== Igkv4-91, Immunoglobulin kappa chain variable 4-91, Mus musculus [A0A075B5L2] ==

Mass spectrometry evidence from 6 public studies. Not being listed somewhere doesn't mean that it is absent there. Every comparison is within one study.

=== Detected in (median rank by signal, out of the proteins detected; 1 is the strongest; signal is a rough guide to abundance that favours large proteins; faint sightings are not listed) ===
- efferent mesenteric lymph | no. 170 of 350 (1 study)
- afferent mesenteric lymph | no. 190 of 330 (1 study)
- blood plasma | no. 510 of 1200 (2 studies, 380 to 650)
- spleen | no. 4000 of 8500 (2 studies, 2600 to 5400)

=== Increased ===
- kidney of mice with hepatocyte-specific Uox deletion and control mice | liver-specific Uox knockout vs control | 2x (n=6)